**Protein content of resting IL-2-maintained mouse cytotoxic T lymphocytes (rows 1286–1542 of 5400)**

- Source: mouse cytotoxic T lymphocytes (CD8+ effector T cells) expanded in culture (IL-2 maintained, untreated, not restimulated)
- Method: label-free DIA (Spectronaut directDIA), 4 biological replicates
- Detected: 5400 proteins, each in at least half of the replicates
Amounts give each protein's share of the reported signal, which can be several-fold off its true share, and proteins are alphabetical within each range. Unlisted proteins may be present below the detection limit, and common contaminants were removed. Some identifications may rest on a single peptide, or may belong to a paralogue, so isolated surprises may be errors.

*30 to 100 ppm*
- Aak1
- Acbd3
- Acp1
- Actr1a
- Add1
- Adprh
- Ago2
- Alad
- Ap3b1
- Ap3d1
- Apeh
- Appl1
- Arhgap30
- Arhgap4
- Arih1
- Arrb1
- Arrb2
- Asl
- Atad3a
- Atox1
- Atp6v1e1
- Atxn10
- B4galnt1
- Baz1a
- Bin1
- Blvra
- Bola2
- C3
- Cbr1
- Cdc73
- Cdk11b
- Clint1
- Cnpy2
- Cops2
- Cops3
- Cox5b
- Cpne3
- Cpsf2
- Cpsf3
- Crlf3
- Csnk2b
- Ctsb
- Cul1
- Cul2
- Cyb5r3
- Cyc1
- Dad1
- Dbi
- Ddx27
- Ddx47
- Dnajc13
- Dnajc16
- Dok2
- Dync1i2
- Eci1
- Ehd1
- Eif2b3
- Eif2b4
- Eif2b5
- Elac2
- Elp1
- Emb
- Emg1
- Exosc10
- Exosc8
- Fam98b
- Far1
- Fip1l1
- Fli1
- Ftsj3
- Gfm1
- Gimap9
- Glo1
- Gnai3
- Gnl3
- Gorasp2
- Gps1
- Grpel1
- Gsto1
- Gusb
- H2ax
- Hat1
- Hdgfl2
- Hells
- Hexb
- Hnrnph2
- Hsd17b4
- Hspbp1
- Hypk
- Idh2
- Idh3g
- Ifitm1
- Ikzf1
- Ilk
- Inpp4b
- Ints4
- Ipo11
- Ipo9
- Itgb1
- Kdm1a
- Kifc1
- Kpna6
- Lman1
- Lmna
- Lpxn
- Lrrc40
- Lsm4
- Luc7l
- Lypla1
- M6pr
- Malt1
- Man2b1
- Mapkapk3
- Mbd2
- Mcts1
- Metap2
- Mia3
- Mlec
- Mob3a
- Morc3
- Mov10
- Mrpl12
- Mrpl45
- Mt2
- Mtch2
- Mycbp
- Myh11
- Myo9b
- Naa10
- Ndufs2
- Nedd4
- Nfkb2
- Nle1
- Nol6
- Nudcd2
- Nup50
- Nup54
- Nup62
- Nutf2
- Oas3
- Osbpl8
- P4ha1
- Pacsin2
- Pafah1b2
- Pafah1b3
- Parp9
- Pcmt1
- Pcnp
- Pcyt2
- Pdcd6
- Pfdn1
- Pfdn5
- Pfkm
- Pik3cd
- Pitpna
- Pitpnb
- Plcg1
- Plrg1
- Pnn
- Pola1
- Pold3
- Ppat
- Ppih
- Ppil1
- Pqbp1
- Prdx4
- Prkcq
- Prpf3
- Prpf4
- Prrc1
- Prrc2a
- Psme3ip1
- Ptk2b
- Pycr2
- Pym1
- Rab10
- Rab27a
- Rad50
- Ranbp3
- Rbm12
- Rcsd1
- Rdh11
- Rela
- Rfc4
- Ric8a
- Ripk3
- Rnmt
- Rnps1
- Rpia
- Rps27
- Rrp1b
- Rrp9
- Rrs1
- Rtl9
- Rtn3
- Rtn4
- Safb
- Safb2
- Sap18
- Sar1b
- Sart1
- Scfd1
- Sdf2l1
- Sec23a
- Sec23ip
- Sec63
- Sepsecs
- Sin3a
- Skic8
- Slc16a1
- Slc1a5
- Slc44a2
- Slk
- Snrpc
- Srrm1
- Srsf10
- Stag2
- Stat4
- Stim1
- Stk4
- Suclg2
- Tbl2
- Tbl3
- Thoc2
- Tiprl
- Tmed2
- Tmed5
- Tnpo3
- Tpd52l2
- Trip12
- Trmt112
- Trmt2a
- Tsr1
- Txndc5
- Uba3
- Ubash3a
- Ube3a
- Ubqln1
- Urb1
- Usp15
- Usp24
- Usp4
- Utp15
- Utp20
- Utp4
- Vps25
- Vps29
- Vps4b
- Wapl
- Wdhd1
- Wdr12
- Wdr36
- Wdr77
- Wdr82
- Xab2
- Ykt6
- Zpr1